Burkholderia cenocepacia BCAL1917 Exported protein

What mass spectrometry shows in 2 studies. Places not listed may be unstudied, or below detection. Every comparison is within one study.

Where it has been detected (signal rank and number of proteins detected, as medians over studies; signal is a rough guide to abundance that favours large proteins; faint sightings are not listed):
cultured cells | no. 870 of 2200 (2 studies, 790 to 950)

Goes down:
pglL deletion vs wild type, in Burkholderia cenocepacia K56-2 whole cells grown in LB: 1.5-fold (n=5)
OGC deletion vs wild type, in Burkholderia cenocepacia K56-2 whole cells grown in LB: 1.7-fold (n=5)